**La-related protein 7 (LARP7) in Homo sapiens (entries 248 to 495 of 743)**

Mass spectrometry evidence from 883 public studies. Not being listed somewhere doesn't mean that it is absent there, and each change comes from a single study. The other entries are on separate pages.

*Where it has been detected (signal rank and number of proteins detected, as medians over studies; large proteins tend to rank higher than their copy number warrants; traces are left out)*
- MDA-MB-231-LM2 cells: no. 2200 of 5600 (1 study)
- OPM-2 cells: no. 2600 of 8100 (1 study)
- LP-1 cells: no. 2600 of 8100 (1 study)
- colon organoids: no. 2500 of 7500 (1 study)
- B-ALL cells: no. 1300 of 1800 (1 study)
- induced neurons: no. 2600 of 7600 (3 studies, 2300 to 4400)
- SD-1 cells: no. 2200 of 5700 (1 study)
- gastric cancer cell lines: no. 2600 of 7500 (1 study)
- SaOS-2 cells: no. 2500 of 7000 (1 study)
- granulosa cells: no. 2200 of 5700 (1 study)
- C1R cells: no. 1400 of 2200 (1 study)
- MDA-MB-468 cells: no. 2400 of 6700 (3 studies, 1800 to 2500)
- brain microvascular endothelial cells: no. 2200 of 5300 (3 studies, 1900 to 3500)
- HFFF-TERT fibroblasts (Homo sapiens with human cytomegalovirus): no. 2300 of 5800 (1 study)
- SW480 cells: no. 2500 of 6900 (7 studies, 1700 to 4300)
- MM.1S cells: no. 2200 of 5600 (8 studies, middle half 1800 to 2400)
- melanoma: no. 2600 of 7400 (2 studies, 2400 to 2700)
- astrocytes: no. 2100 of 4800 (2 studies, 2000 to 2200)
- differentiated neural progenitor cells: no. 2300 of 5900 (1 study)
- MM6 cells: no. 2300 of 5900 (1 study)
- T47D cells: no. 2100 of 4800 (7 studies, 910 to 2600)
- QBI-293 cells: no. 2500 of 7000 (1 study)
- HEK293T cells (Homo sapiens with Severe acute respiratory syndrome coronavirus 2): no. 2200 of 5200 (1 study)
- mesenchymal stem cells: no. 2500 of 6900 (2 studies, 2100 to 2900)
- iPSC-derived astrocytes (Homo sapiens with JC polyomavirus): no. 2600 of 7600 (1 study)
- A549 cells: no. 2500 of 6700 (22 studies, middle half 1800 to 2800)
- colon cancer cells: no. 2400 of 6100 (1 study)
- SCC61 cells: no. 1700 of 3300 (1 study)
- HaCaT cells: no. 2600 of 7100 (4 studies, 1500 to 4300)
- H441 cells: no. 2600 of 7600 (3 studies, 370 to 3500)
- OCI-AML5 cells: no. 2300 of 5900 (1 study)
- pericytes (Homo sapiens with Severe acute respiratory syndrome coronavirus 2): no. 2500 of 6500 (1 study)
- RS4;11 cells: no. 2300 of 5800 (1 study)
- skin: no. 2200 of 5000 (4 studies, 1700 to 3100)
- hepatic stellate cells: no. 2500 of 6400 (1 study)
- hepatocytes: no. 2200 of 5200 (2 studies, 2000 to 2400)
- tumor pericytes: no. 2300 of 5600 (1 study)
- breast: no. 2500 of 6600 (2 studies, 1200 to 3800)
- DKFZ-BT40 cells: no. 2300 of 5600 (1 study)
- LX-2 cells: no. 2600 of 7300 (2 studies, 2500 to 2700)
- kidney tubules: no. 2200 of 5000 (1 study)
- GAMG cells: no. 2600 of 7000 (2 studies, 2500 to 2700)
- pericytes (Homo sapiens with Human immunodeficiency virus 1 with Severe acute respiratory syndrome coronavirus 2): no. 2500 of 6500 (1 study)
- MIA PaCa-2 cells: no. 2400 of 6100 (7 studies, 1400 to 2800)
- HEL92.1.7 cells: no. 2400 of 5800 (1 study)
- HEK293 Flp-In cells: no. 2900 of 8400 (1 study)
- OCI cells: no. 1700 of 2900 (1 study)
- SET-2 cells: no. 2400 of 5900 (1 study)
- ERα-CALUX cells: no. 2100 of 4700 (1 study)
- HSMM-C3 cells: no. 2000 of 4100 (1 study)
- breast cell lines: no. 1500 of 2300 (1 study)
- Jurkat cells: no. 2600 of 6800 (11 studies, middle half 2100 to 3300)
- peripheral blood leukocytes: no. 2000 of 4100 (1 study)
- DAOY cells: no. 2400 of 5900 (2 studies, 1500 to 3400)
- HPNE cells: no. 2200 of 4900 (1 study)
- AsPC-1 cells: no. 2600 of 6700 (1 study)
- breast tumor: no. 2200 of 4700 (4 studies, 1900 to 2500)
- HT-29 cells: no. 2700 of 7500 (5 studies, 1400 to 3000)
- SK-MEL-147 cells: no. 2800 of 8000 (1 study)
- cortical organoids: no. 2200 of 4900 (4 studies, 2000 to 3200)
- Huh7 cells: no. 2700 of 7500 (8 studies, middle half 2300 to 3100)
- A2780 cells: no. 2800 of 7600 (2 studies, 2600 to 2900)
- iPSC-derived astrocytes: no. 2600 of 6800 (4 studies, 2000 to 3200)
- HepG2 cells: no. 2600 of 6700 (17 studies, middle half 2100 to 3000)
- U2OS cells: no. 2500 of 5900 (16 studies, middle half 1900 to 2900)
- A431 cells: no. 2800 of 7900 (3 studies, 2500 to 3000)
- choroid plexus organoids: no. 2500 of 6300 (1 study)
- gingival fibroblasts (Homo sapiens with Human alphaherpesvirus 1): no. 2300 of 5200 (1 study)
- kidney tubulointerstitium: no. 2700 of 6800 (1 study)
- iPSC-derived microglia: no. 2600 of 6700 (2 studies, 2500 to 2800)
- pancreatic cancer cells: no. 2600 of 6300 (3 studies, 2300 to 3100)
- SW1990 cells: no. 2700 of 7000 (1 study)
- SUM159PT cells: no. 2400 of 5600 (5 studies, 900 to 3200)
- BT40 cells: no. 2200 of 4600 (1 study)
- SK-N-SH cells (Homo sapiens with West Nile virus): no. 1800 of 3200 (1 study)
- SK-N-SH cells: no. 1900 of 3300 (1 study)
- podocytes: no. 1700 of 2900 (1 study)
- glioblastoma cells: no. 2800 of 7200 (3 studies, 1900 to 5900)
- iPSC-derived cardioids: no. 2200 of 4600 (1 study)
- SK-N-SH cells (Homo sapiens with Japanese encephalitis virus): no. 1800 of 3200 (1 study)
- KG-1a cells: no. 2500 of 6000 (1 study)
- SIG-M5 cells: no. 2500 of 5800 (1 study)
- CD34+ bone marrow cells: no. 2100 of 4100 (1 study)
- glioblastoma primary cells: no. 1900 of 3200 (1 study)
- enteroids: no. 2600 of 6300 (1 study)
- pancreatic tumor: no. 3000 of 8200 (2 studies, 2900 to 3100)
- SF188 cells: no. 1700 of 2800 (1 study)
- RD cells: no. 2900 of 7700 (2 studies, 2700 to 3000)
- ovarian tumor: no. 2800 of 7300 (3 studies, 2000 to 3500)
- MRC-5 cells: no. 2300 of 4700 (2 studies, 1700 to 2800)
- A673 cells: no. 2500 of 5900 (2 studies, 2400 to 2700)
- T cells: no. 2200 of 4400 (5 studies, 1400 to 2700)
- RMG-1 cells: no. 1700 of 2500 (1 study)
- stem cell-derived cerebral organoids: no. 2500 of 5600 (1 study)
- AC16 cells: no. 2700 of 6500 (2 studies, 2400 to 2900)
- foreskin fibroblasts: no. 2800 of 7200 (1 study)
- OVCAR-3 cells: no. 3100 of 8700 (2 studies)
- IMR-32 cells: no. 1900 of 3200 (1 study)
- Caco-2 cells (Homo sapiens with Severe acute respiratory syndrome coronavirus 2): no. 2400 of 5100 (4 studies, 1500 to 3700)
- SUP-T1 cells: no. 1700 of 2700 (2 studies, 1300 to 2100)
- SKOV3-IP1 cells: no. 2700 of 6300 (1 study)
- SNU-423 cells: no. 2700 of 6600 (1 study)
- LGG275 astrocytoma cells: no. 2500 of 5300 (1 study)
- dermal microvascular endothelial cells: no. 2800 of 6700 (2 studies, 2000 to 3500)
- SW620 cells: no. 2800 of 6800 (3 studies, 2400 to 3300)
- intestinal epithelial cell monolayers: no. 2500 of 5500 (1 study)
- HPB-ALL cells: no. 1900 of 3200 (1 study)
- A549 cells (Homo sapiens with Human adenovirus C serotype 5): no. 2500 of 5600 (1 study)
- 293T cells (Homo sapiens with Severe acute respiratory syndrome coronavirus 2): no. 2900 of 7600 (1 study)
- NCH82 cells: no. 1700 of 2600 (1 study)
- colon mucosa: no. 2200 of 4200 (1 study)
- cortical plate: no. 1700 of 2600 (1 study)
- Expi293F cells: no. 2000 of 3400 (1 study)
- PC-3 cells: no. 2700 of 6400 (9 studies, middle half 2400 to 3800)
- pancreas: no. 2700 of 6200 (1 study)
- MCF7-TR cells: no. 1900 of 3100 (1 study)
- iPSC-derived macrophages: no. 2900 of 7200 (2 studies, 2700 to 3100)
- SW48 cells: no. 2000 of 3400 (1 study)
- iPSC-derived midbrain progenitor cells: no. 2800 of 6700 (1 study)
- 293T cells: no. 2500 of 5400 (2 studies, 2100 to 3000)
- SK-N-BE(2)-C cells: no. 2400 of 4700 (1 study)
- colorectal tumor: no. 3100 of 8000 (2 studies, 1900 to 4300)
- transplanted colon organoids: no. 2400 of 4700 (1 study)
- MO3.13 cells: no. 1900 of 3200 (1 study)
- BE(2)-C cells: no. 2600 of 5400 (2 studies, 2400 to 2700)
- HFF-1 cells (Homo sapiens with Human betaherpesvirus 5): no. 2500 of 5100 (1 study)
- naive T cells: no. 2500 of 5400 (1 study)
- U251 cells: no. 2800 of 6600 (2 studies, 2200 to 3400)
- HMC3 cells: no. 3100 of 8100 (2 studies, 2800 to 3500)
- H1299 cells: no. 3000 of 7300 (3 studies, 2000 to 3100)
- lung: no. 3000 of 7300 (4 studies, 1800 to 5000)
- neuroepithelial stem cells: no. 2000 of 3200 (1 study)
- MRC-5 cells (Homo sapiens with Simian adenovirus Y25 with Severe acute respiratory syndrome coronavirus 2): no. 2700 of 5900 (1 study)
- skin fibroblasts: no. 2400 of 4400 (5 studies, 1800 to 2900)
- SNU-387 cells: no. 2800 of 6300 (2 studies, 2600 to 3100)
- LS174T cells: no. 2800 of 6000 (1 study)
- liver spheroids: no. 2800 of 5900 (1 study)
- skeletal muscle: no. 2400 of 4600 (2 studies, 1700 to 3200)
- lung tumor: no. 2900 of 6600 (3 studies, 2800 to 3900)
- HepAD38 cells: no. 2400 of 4400 (1 study)
- induced hepatocytes: no. 2800 of 5900 (1 study)
- SQ20B cells: no. 2100 of 3200 (1 study)
- iPSC-derived podocytes: no. 2100 of 3400 (1 study)
- RH36 cells: no. 2400 of 4300 (1 study)
- A1847 cells: no. 2400 of 4400 (1 study)
- brain organoids (Homo sapiens with Oropouche virus): no. 2600 of 5200 (1 study)
- BxPC-3 cells: no. 2100 of 3400 (2 studies)
- DU145 cells: no. 2900 of 6200 (2 studies, 2300 to 3500)
- A375 cells: no. 2800 of 6000 (13 studies, middle half 1900 to 2900)
- endometrium: no. 2300 of 4000 (1 study)
- Caco-2 cells: no. 2700 of 5200 (5 studies, 1900 to 3700)
- SK-OV-3 cells: no. 2400 of 4400 (2 studies, 1700 to 3100)
- adrenal gland: no. 3100 of 6900 (2 studies, 3000 to 3100)
- DKFZ-BT66 cells: no. 2800 of 5700 (1 study)
- 3D bone model: no. 2100 of 3300 (1 study)
- cerebral organoids: no. 3100 of 6800 (5 studies, 2200 to 3300)
- iPSC-derived neurons: no. 3100 of 6900 (5 studies, 1000 to 4300)
- Calu-3 cells (Homo sapiens with Severe acute respiratory syndrome coronavirus 2): no. 3200 of 7400 (3 studies, 2000 to 3800)
- PEER cells: no. 2200 of 3400 (1 study)
- colorectal adenoma: no. 2700 of 5200 (2 studies, 2100 to 3300)
- peripheral blood mononuclear cells: no. 2900 of 6100 (4 studies, 2000 to 4200)
- HUVEC: no. 3200 of 7500 (4 studies, 2800 to 4900)
- urothelial tumoroids: no. 2300 of 3800 (1 study)
- lentoid bodies: no. 3500 of 8700 (1 study)
- iPSC-derived endothelial cells: no. 3100 of 6700 (1 study)
- olfactory mucosa: no. 2200 of 3300 (1 study)
- NBL-S cells: no. 2400 of 3900 (1 study)
- CD4+CCR6+ T cells: no. 2700 of 5000 (1 study)
- SiHa cells (Homo sapiens with Human papillomavirus type 16): no. 2400 of 3900 (1 study)
- SK-MEL-2 cells: no. 3100 of 6600 (1 study)
- C3A cells: no. 2200 of 3400 (1 study)
- lung endothelial cells: no. 3500 of 8500 (1 study)
- HD-MB03 cells: no. 2500 of 4300 (2 studies, 2400 to 2600)
- C-28/I2 cells: no. 2400 of 3800 (1 study)
- head and neck squamous cell carcinoma tumor: no. 3700 of 9200 (1 study)
- iPSC-derived myoblasts: no. 2900 of 5700 (1 study)
- aortic endothelial cells: no. 3600 of 8600 (1 study)
- epidermis of skin equivalent: no. 2300 of 3700 (1 study)
- MNT-1 cells: no. 2900 of 5800 (2 studies, 2300 to 3600)
- KG-1 cells: no. 3000 of 6000 (1 study)
- cardiac organoids: no. 2800 of 5200 (2 studies, 2100 to 3500)
- endothelial cells: no. 2500 of 4300 (1 study)
- Panc-1 cells: no. 3100 of 6600 (5 studies, 2800 to 3200)
- Huh7 cells (Homo sapiens with Severe acute respiratory syndrome coronavirus 2): no. 3000 of 5900 (2 studies, 2600 to 3400)
- PeTa cells: no. 2400 of 3700 (1 study)
- OKF6/TERT1 cells: no. 2500 of 4100 (1 study)
- patient-derived glioblastoma cells: no. 2500 of 4100 (1 study)
- iPSC-derived cardiomyocytes: no. 3100 of 6200 (5 studies, 1400 to 3300)
- memory T cells: no. 2900 of 5500 (1 study)
- Calu-3 cells: no. 3400 of 7400 (2 studies, 3000 to 3700)
- brain endothelial cells: no. 3600 of 8500 (1 study)
- liver: no. 2900 of 5300 (5 studies, 1900 to 3400)
- KGN cells: no. 2700 of 4600 (2 studies, 2300 to 3000)
- articular chondrocytes: no. 3400 of 7200 (1 study)
- liver endothelial cells: no. 3600 of 8400 (1 study)
- pluripotent stem cell-derived neurons: no. 2500 of 4100 (1 study)
- H4 cells: no. 2800 of 5100 (1 study)
- OE33 cells: no. 2900 of 5500 (1 study)
- colon: no. 2700 of 4400 (3 studies, 2000 to 3400)
- A375R cells: no. 3000 of 5600 (1 study)
- kidney endothelial cells: no. 3700 of 8500 (1 study)
- kidney organoids: no. 2600 of 4200 (1 study)
- intermediate monocytes: no. 2600 of 4100 (1 study)
- patient-derived tumoroids: no. 3300 of 6600 (1 study)
- tonsil: no. 2800 of 5000 (1 study)
- HFF-1 cells: no. 3400 of 7200 (2 studies, 2300 to 4600)
- prefrontal cortex: no. 3700 of 8500 (1 study)
- Purkinje cells: no. 2400 of 3400 (1 study)
- endothelial colony forming cells: no. 3700 of 8300 (1 study)
- induced pluripotent stem cells: no. 3600 of 7800 (11 studies, middle half 3300 to 3900)
- LOUCY cells: no. 2500 of 3600 (1 study)
- monocytes: no. 2600 of 3900 (1 study)
- CCRF-CEM cells: no. 2500 of 3600 (1 study)
- blood outgrowth endothelial cells: no. 3700 of 8300 (1 study)
- colon goblet cells: no. 3400 of 6800 (1 study)
- HCC1937 cells: no. 2600 of 4100 (1 study)
- IMR-90 cells: no. 3600 of 7500 (1 study)
- BeWo b30 cells: no. 2600 of 4000 (1 study)
- MEG-01 cells: no. 3600 of 7300 (2 studies, 3300 to 3800)
- LM3 cells: no. 3000 of 5300 (1 study)
- nasal epithelium ALI culture: no. 2700 of 4300 (1 study)
- coronary artery endothelial cells: no. 2900 of 4800 (2 studies, 2700 to 3100)
- LPS141 cells: no. 3400 of 6600 (1 study)
- cardiac endothelial cells: no. 3900 of 8400 (1 study)
- SK-MEL-239 cells: no. 2900 of 4700 (1 study)
- DLD-1 cells: no. 2900 of 4600 (5 studies, 1800 to 4000)
- myotubes: no. 2900 of 4800 (1 study)
- nasal epithelium ALI culture (Homo sapiens with Severe acute respiratory syndrome coronavirus 2): no. 2800 of 4300 (1 study)
- cholangiocytes: no. 3700 of 7500 (1 study)
- T2 cells: no. 2900 of 4700 (1 study)
- monocyte-derived mature dendritic cells: no. 2600 of 3800 (1 study)
- intestinal organoid monolayers (Homo sapiens with microbial community): no. 3400 of 6300 (1 study)
- lung microvascular endothelial cells: no. 2900 of 4600 (1 study)
- pancreatic stellate cells: no. 2800 of 4200 (1 study)
- exocrine pancreas: no. 3300 of 5800 (2 studies, 2800 to 3800)
- HCT-15 cells: no. 3200 of 5400 (1 study)
- midbrain organoids: no. 3400 of 6300 (1 study)
- monocyte-derived mature dendritic cells (Homo sapiens with Human alphaherpesvirus 1): no. 2700 of 3900 (1 study)
- monocyte-derived mature dendritic cells (Homo sapiens with Human alphaherpesvirus 2): no. 2700 of 3900 (1 study)
- Ewing sarcoma cells: no. 3700 of 7300 (1 study)
- dermal fibroblasts: no. 3400 of 5900 (5 studies, 1500 to 3900)
- kidney: no. 3300 of 5400 (2 studies, 2900 to 3700)
- HEL cells: no. 3300 of 5500 (1 study)
- thyroid gland: no. 2800 of 4100 (2 studies, 2800 to 2900)
- blood neutrophils: no. 3100 of 4800 (2 studies, 2800 to 3400)
- umbilical vein endothelial cells: no. 3400 of 5900 (3 studies, 3000 to 4200)
- dermal lymphatic endothelial cells: no. 3000 of 4600 (1 study)
- AGS cells: no. 3300 of 5300 (3 studies, 3100 to 3400)